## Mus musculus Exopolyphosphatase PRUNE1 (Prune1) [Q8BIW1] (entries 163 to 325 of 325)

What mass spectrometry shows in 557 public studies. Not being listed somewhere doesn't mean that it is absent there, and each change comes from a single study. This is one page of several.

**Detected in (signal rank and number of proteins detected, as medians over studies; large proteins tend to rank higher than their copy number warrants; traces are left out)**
heart infarct border zone  no. 2000 of 2900 (1 study)
pancreatic epithelial cells  no. 2800 of 5400 (1 study)
MH22a cells  no. 3000 of 6300 (1 study)
activated B cells  no. 3400 of 7800 (2 studies, 3300 to 3500)
mIMCD-3 cells  no. 2800 of 5100 (2 studies, 2600 to 2900)
spinal cord macrophages  no. 3600 of 8400 (1 study)
Th17 cells  no. 2200 of 3100 (1 study)
intestinal crypts  no. 2500 of 4100 (1 study)
ileum  no. 3100 of 6100 (1 study)
AML cells  no. 3000 of 5600 (1 study)
alveolar type 2 cells  no. 2400 of 3700 (1 study)
thymus  no. 3500 of 7800 (3 studies, 2300 to 4000)
retina  no. 3000 of 5400 (6 studies, 1900 to 3100)
astrocytes  no. 3300 of 6800 (2 studies, 2500 to 4200)
RAW264.7 cells  no. 2900 of 5300 (3 studies, 2400 to 4000)
lung tumor  no. 2900 of 5000 (2 studies, 2000 to 3700)
proximal colon  no. 3100 of 5900 (1 study)
cortical cultures  no. 2700 of 4200 (1 study)
distal colon  no. 3200 of 6000 (1 study)
LM3 cells  no. 3100 of 5800 (1 study)
CLU177 cells  no. 2600 of 4100 (1 study)
Hoxb8 progenitor cells  no. 2800 of 4800 (1 study)
peritoneal macrophages  no. 3400 of 6800 (1 study)
kidney tubules  no. 3200 of 6100 (2 studies, 3100 to 3300)
preMegE bone marrow progenitors  no. 2700 of 4200 (1 study)
paw skin  no. 3500 of 6900 (2 studies, 3400 to 3500)
colon epithelial cells  no. 3400 of 6800 (3 studies, 2600 to 3800)
CD4+ T cells  no. 3400 of 6600 (4 studies, 3000 to 4200)
microglia  no. 3400 of 6700 (6 studies, 1600 to 4400)
primary myoblasts  no. 3200 of 6000 (1 study)
large intestine  no. 3600 of 7300 (1 study)
submandibular gland  no. 2500 of 3600 (1 study)
olfactory bulb  no. 2900 of 4800 (2 studies, 1400 to 4400)
pancreas  no. 3600 of 7400 (2 studies, 2900 to 4400)
immortalized bone marrow-derived macrophages  no. 3100 of 5400 (2 studies, 2600 to 3600)
alveolar macrophages  no. 2700 of 4000 (1 study)
Th2 cells  no. 3600 of 7200 (2 studies, 3300 to 4000)
bone marrow monocytes  no. 2800 of 4100 (1 study)
B cells  no. 3600 of 6800 (2 studies, 3500 to 3600)
lung adenocarcinoma cells  no. 3200 of 5500 (1 study)
CD8+ T cells  no. 3600 of 6800 (9 studies, middle half 3000 to 4200)
fibroblasts  no. 3500 of 6400 (2 studies, 2600 to 4400)
spleen B cells  no. 3400 of 5900 (2 studies, 3000 to 3800)
cytotoxic T cells  no. 3700 of 6700 (4 studies, 3600 to 3900)
Ba/F3 cells  no. 3300 of 5300 (2 studies, 2900 to 3700)
colon  no. 3500 of 6100 (6 studies, 1900 to 4500)
spinal cord neural stem cells  no. 3300 of 5400 (1 study)
skin fibroblasts  no. 3400 of 5400 (1 study)
naive CD4+ T cells  no. 3100 of 4500 (1 study)
thoracic aorta  no. 4100 of 7900 (1 study)
cortical astrocytes  no. 3800 of 6500 (1 study)
MEF cells  no. 3400 of 5100 (1 study)
bEnd.3 cells  no. 3500 of 5300 (2 studies, 3200 to 3700)
colon epithelium (Mus musculus with Citrobacter rodentium)  no. 3800 of 6300 (1 study)
frontal cortex  no. 3500 of 5400 (2 studies, 2900 to 4100)
intestine  no. 4300 of 7800 (2 studies, 4200 to 4400)
small intestine  no. 4000 of 6900 (1 study)
activated splenocytes  no. 3500 of 5000 (1 study)
IMG microglial cells  no. 4400 of 7700 (2 studies, 3700 to 5100)
mast cells  no. 4000 of 6600 (1 study)
lymph node T cells  no. 4300 of 7000 (1 study)
forearm bone  no. 4400 of 6400 (1 study)
intestinal epithelial cells  no. 4700 of 7300 (1 study)
hepatocytes  no. 5200 of 7700 (2 studies, 5100 to 5300)

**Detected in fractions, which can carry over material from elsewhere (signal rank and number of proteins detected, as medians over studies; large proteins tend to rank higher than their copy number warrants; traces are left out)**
gastrocnemius muscle, soluble fraction  no. 530 of 4300 (1 study)
MC38 cells, culture medium  no. 370 of 1800 (1 study)
frontal cortex, synaptosomes  no. 600 of 3000 (1 study)
cortical neuron neurites, neurites  no. 770 of 4500 (1 study)
brain, synaptic vesicles  no. 730 of 3100 (1 study)
stem cells, chromatin  no. 930 of 4600 (1 study)
cerebral cortex, cytosol  no. 1300 of 8200 (1 study)
primary myoblasts, cytoplasm  no. 920 of 3800 (1 study)
hippocampus, cytosol  no. 1300 of 7800 (1 study)
synaptosomes  no. 890 of 3000 (1 study)
bone marrow, cytoplasm  no. 1600 of 8000 (1 study)
cortical neuron soma, soma  no. 1400 of 5800 (1 study)
bone marrow neutrophils, neutrophil extracellular traps  no. 1300 of 4600 (1 study)
striatum, synaptosomes  no. 1900 of 7800 (1 study)
brain microvessels, microvascular fragments  no. 2100 of 9100 (1 study)
cerebral cortex, synaptosomes  no. 2200 of 8100 (1 study)
cerebral cortex, synaptoneurosomes  no. 2300 of 8600 (1 study)
C2C12 cells, cytoplasm  no. 2100 of 6900 (1 study)

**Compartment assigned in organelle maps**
cytosol  E14TG2a cells
cytoplasm  liver

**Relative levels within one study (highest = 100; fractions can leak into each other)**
brain 100, kidney 45, liver 39
late 2-cell embryo 100, late 1-cell embryo 94, 4-cell embryo 91, MII oocytes 83, down to blastocyst 36
BV-2 cells 100, cultured microglia 60, microglia 22
brain 100, skeletal muscle 90, spleen 63, bone marrow 54, down to small intestine 19
dorsal spinal cord 100, sciatic nerve 72, dorsal root ganglion 63, paw skin 18
fractions of neural stem cells: cytosol 100, whole 74, nucleus 11
fractions of 4T1 cells: large extracellular vesicles 100, small extracellular vesicles 76, 2800 g pellet 48, blebbisomes 46, down to motile vesicles 13

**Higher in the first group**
trametinib plus nintedanib (3 days) vs untreated [secreted proteins in concentrated culture supernatant of mouse 9091 pancreatic cancer cells]: 1.9× (n=3)
trametinib plus nintedanib (7 days) vs untreated [secreted proteins in concentrated culture supernatant of mouse 9091 pancreatic cancer cells]: 1.7× (n=3)
TLR9 ligand added vs none, in wild-type B cells stimulated with anti-IgM and anti-CD40 [splenic CD23+ B cells from mice, purified and stimulated in vitro]: 1.3× (n=4)
Beng50 vs untreated, wild-type cells [cultured mouse cells with wild-type ZNG1]: 2.1× (n=4)
8 weeks high-fat diet vs 8 weeks regular chow [epididymal visceral white adipose tissue of mice]: 2.9× (n=5)
4 weeks high-fat diet then 4 weeks chow vs 8 weeks regular chow [epididymal visceral white adipose tissue of mice]: 2.5× (n=5)
50 nM rapamycin (40 h) vs DMSO in Ctu1 knockout cells [mouse EPP2 pancreatic cancer cells with doxycycline-induced Cas9]: 1.5× (n=5)
50 nM rapamycin (40 h) vs DMSO in Elp3 knockout cells [mouse EPP2 pancreatic cancer cells with doxycycline-induced Cas9]: 1.6× (n=5)
day 4 neutrophils vs day 0 progenitors, control cells [neutrophils differentiated from mouse Hoxb8 cells for 4 days vs mouse Hoxb8 cell-derived progenitors, before differentiation]: 2× (n=3)
ethanol vs untreated, in wild-type cells [mouse kidney medullary (KM) cells]: 2.5× (n=3)
ethanol vs untreated, in Bbs4 knockout cells [mouse kidney medullary (KM) cells]: 2.7× (n=3)
hepatocyte-specific HyD-LIR-Venus expression (Alb-Cre) vs HyD-LIR flox/flox control without Cre [livers of 5-week-old HyD-LIR flox/flox mice]: 3.7×
hepatocyte Tsc1 knockout with RagA GTP vs wild type [livers of adult female mice after 24 h fasting]: 1.5× (n=4)
liver-specific Lonp1 knockout vs wild type [liver of mice]: 2.5× (n=3)
hepatocyte-specific Atg7 knockout vs control [cytoplasmic fraction of livers from 3-month-old C57BL/6 mice]: 5.6×
hepatocyte Atg7 knockout with p62 S351A vs control [cytoplasmic fraction of livers from 3-month-old C57BL/6 mice]: 3.2×
partial hepatectomy vs control [liver of mice]: 2.2× (n=7)
high-fat diet vs normal chow diet [liver of mice]: 1.7× (n=8)
Mettl9 knockout vs wild type [neural stem cells differentiated in culture from mouse E14 embryonic stem cells]: 1.7× (n=3)
postnatal day 5 vs day 2 [oocytes isolated from mouse ovaries]: 1.6× (n=6)
24 h 2D culture of primary hepatocytes vs whole liver [primary hepatocytes isolated from liver of adult male C57BL/6NTac mice and 2D-cultured vs liver of adult male C57BL/6NTac mice]: 1.8× (n=8)
high-fat diet vs control diet [subcutaneous white adipose tissue of adult male C57BL/6 mice]: 1.7× (n=6)
high-fat diet vs control diet [visceral white adipose tissue of adult male C57BL/6 mice]: 1.6× (n=6)
high-fat diet in low responders vs control diet [visceral white adipose tissue of adult male C57BL/6 mice]: 1.6× (n=6)

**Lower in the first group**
activated vs naive [primary B cells from mouse lymph nodes]: 1.5× (n=3)
anti-CD40 (40 h) vs naive [B cells purified from lymph nodes of adult C57BL/6 mice]: 1.6× (n=3)
blastocyst vs full-grown oocyte [blastocysts from C57BL/6J female x PWK/PhJ male mice, cultured in vitro from 8-cell embryos vs full-grown oocytes of C57BL/6J female mice]: 2.8× (n=2)
4 weeks vs 1 week of age [brain of C57BL/6J mice]: 1.8× (n=9)
sorafenib vs DMSO [C2C12 mouse myotubes]: 2.4× (n=3)
wild-type C. rodentium-attached cells (6 dpi) vs uninfected [EpCAM+ colonic epithelial cells sorted from distal colon of C57BL/6 mice]: 2.1× (n=3)
CRM12 C. rodentium-attached cells (6 dpi) vs uninfected [EpCAM+ colonic epithelial cells sorted from distal colon of C57BL/6 mice]: 2× (n=3)
ZNG1 mutant vs wild type, both with Beng50 [cultured mouse cells with mutant ZNG1 vs cultured mouse cells with wild-type ZNG1]: 1.8× (n=4)
CYLD-deficient vs wild-type, day 3 of reprogramming [mouse embryonic fibroblasts and early iPSC colonies during reprogramming with Yamanaka factors]: 2.6× (n=3)
CYLD-deficient vs wild-type, day 4 of reprogramming [mouse embryonic fibroblasts and early iPSC colonies during reprogramming with Yamanaka factors]: 3× (n=3)
72 h vs 0 h [mouse embryonic stem cell-derived gastruloids]: 1.6× (n=3)
96 h vs 0 h [mouse embryonic stem cell-derived gastruloids]: 1.8× (n=3)
120 h vs 0 h [mouse embryonic stem cell-derived gastruloids]: 1.8× (n=3)
LPS (6 h) vs untreated [immortalized mouse macrophages (wild type)]: 4× (n=3)
LPS (24 h) vs untreated [immortalized mouse macrophages (wild type)]: 2.8× (n=3)
LPS (6 h) vs untreated, in MARCKS knockout cells [immortalized mouse macrophages with CRISPR MARCKS knockout]: 1.8× (n=3)
LPS (24 h) vs untreated, in MARCKS knockout cells [immortalized mouse macrophages with CRISPR MARCKS knockout]: 2.3× (n=3)
wild-type Citrobacter rodentium infection vs uninfected [intestinal epithelial cells isolated from the colon of mice]: 1.4× (n=2)
4 weeks vs 1 week of age [liver of C57BL/6J mice]: 1.7× (n=10)
p62 T352A knock-in vs p62 wild type, both with hepatocyte Atg7 knockout [cytoplasmic fraction of livers from 3-month-old C57BL/6 mice]: 3.9×
4F mini-oocytes (day 21) vs in vivo fully grown oocytes [oocyte-like cells (mini-oocytes) induced in culture from mouse embryonic stem cells vs fully grown oocytes collected from ovaries of mice]: 1.8× (n=3)
8F mini-oocytes (day 21) vs in vivo fully grown oocytes [oocyte-like cells (mini-oocytes) induced in culture from mouse embryonic stem cells vs fully grown oocytes collected from ovaries of mice]: 1.9× (n=3)
valinomycin vs vehicle [mouse NIH-3T3 fibroblasts]: 1.9× (n=3)
Mfn2 knockout vs control, at 8 weeks [YFP-high sorted Purkinje neurons of mice]: 2.2× (n=3)

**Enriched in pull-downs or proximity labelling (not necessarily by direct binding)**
TurboID-expressing cells vs untransduced cells, both with biotin and PBS [streptavidin pull-downs of biotinylated proteins from BV-2 mouse microglia expressing TurboID alone vs streptavidin pull-downs of biotinylated proteins from untransduced BV-2 mouse microglia]: quantified only in TurboID PBS (n=3)
10 µM sterculic acid vs vehicle, no LPS [streptavidin pull-downs of biotin-tetrazine clicked proteins from mouse DC2.4 dendritic cells]: 2× (n=3)
10 µM sterculic acid vs vehicle, both after 100 ng/mL LPS for 24 h [streptavidin pull-downs of biotin-tetrazine clicked proteins from mouse DC2.4 dendritic cells]: 2.7× (n=3)
APEX2 labeling vs APEX2-negative control [streptavidin pull-downs from striatum of adult mice with APEX2 expressed in dopaminergic neurons]: quantified only in Str APEX2 (n=4)

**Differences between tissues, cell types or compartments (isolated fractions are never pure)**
MoVes vs small EVs [extracellular vesicles from mouse 4T1 breast cancer cells]: 5.4× lower (n=3)
MoVes vs large EVs [extracellular vesicles from mouse 4T1 breast cancer cells]: 9.2× lower (n=3)
brain capillary fraction vs whole brain lysate [Mus musculus]: 4.3× lower (n=4)
isolated brain endothelial cells vs full brain tissue [Mus musculus]: 2.3× lower (n=4)
dorsal spinal cord vs dorsal root ganglia [Mus musculus]: 1.6× higher (n=6)
BFP-positive vs reporter-negative cells [FACS-sorted cells from mouse embryonic stem cell-derived gastruloids]: 1.5× higher (n=3)
kidney vs brain [Mus musculus]: 2.2× lower (n=2)
kidney vs brain [Mus musculus]: 1.5× lower (n=2)
kidney vs liver, ZT4 [Mus musculus nuclear extract]: 1.5× higher (n=3)
liver vs brain [Mus musculus]: 2.6× lower (n=2)
liver vs brain [Mus musculus]: 1.7× lower (n=2)
nucleus vs whole cell input [mouse neural stem cells]: 6.2× lower (n=4)
nucleus vs cytosol [mouse neural stem cells]: 8.6× lower (n=4)
pDC vs cDC1 [Mus musculus]: 1.6× higher (n=4)
podocytes vs endothelial cells [Mus musculus]: 2.6× higher (n=5)
epithelial cell-enriched fraction vs whole jejunum tissue [Mus musculus]: 2× higher (n=9)
tendon vs central muscle [soleus muscle of mice, dissected into parts]: 2.5× lower (n=4)
thymus vs spleen [Mus musculus]: 1.6× higher (n=3)

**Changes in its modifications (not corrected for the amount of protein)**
S415 phosphorylation (Q8BIW1): 6 h of epiblast-like cell induction vs untreated [mouse embryonic stem cells (E14TG2a) differentiated towards epiblast-like cells]: quantified only in 6 h (n=4)
T411 phosphorylation (Q8BIW1): 6 h of epiblast-like cell induction vs untreated [mouse embryonic stem cells (E14TG2a) differentiated towards epiblast-like cells]: quantified only in 6 h (n=4)